== Shk1 kinase-binding protein 15 (skb15), Schizosaccharomyces pombe ==

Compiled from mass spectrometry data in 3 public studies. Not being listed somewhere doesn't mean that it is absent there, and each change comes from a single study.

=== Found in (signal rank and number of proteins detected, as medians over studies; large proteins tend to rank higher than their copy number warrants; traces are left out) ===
• cultured cells	rank 1600 of 3000 (2 studies, 1200 to 1900)

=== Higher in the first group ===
• thiamine (3 h, slp1 repression) vs no thiamine (3 h) [fission yeast p41-nmt1:slp1 cells grown in EMM]: 7.4× (n=4)

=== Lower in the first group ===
• thiamine (5 h, slp1 repression) vs 0 h [fission yeast p41-nmt1:slp1 cells grown in EMM]: 2.2× (n=4)
• phosphate-free medium for 4 h vs before starvation [Schizosaccharomyces pombe whole-cell lysates]: 1.4×
• phosphate-free medium for 8 h vs before starvation [Schizosaccharomyces pombe whole-cell lysates]: 1.4×